## GCC2 GRIP domain-containing protein, Gallus gallus

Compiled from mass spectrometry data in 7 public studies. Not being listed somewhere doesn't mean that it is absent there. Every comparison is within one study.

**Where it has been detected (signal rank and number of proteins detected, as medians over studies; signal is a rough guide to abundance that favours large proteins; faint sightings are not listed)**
chondrogenic micromass culture | rank 1700 of 5900 (1 study)
DT40 cells | rank 2000 of 5100 (2 studies, 1200 to 2800)
bursa of Fabricius (Gallus gallus with Reticuloendotheliosis virus) | rank 2100 of 5600 (1 study)
liver | rank 2500 of 5300 (1 study)
midbrain | rank 4000 of 5800 (1 study)

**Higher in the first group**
day 15 vs day 1 of chondrogenic culture — chondrogenic micromass cultures from chicken embryonic limb bud chondroprogenitor cells — 2× (n=3)

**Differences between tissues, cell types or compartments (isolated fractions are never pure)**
migrasomes (collagen) vs cell body — Gallus gallus embryo cells — 1.4× lower (n=3)
migrasomes (trypsin) vs cell body — Gallus gallus embryo cells — 1.5× lower (n=2)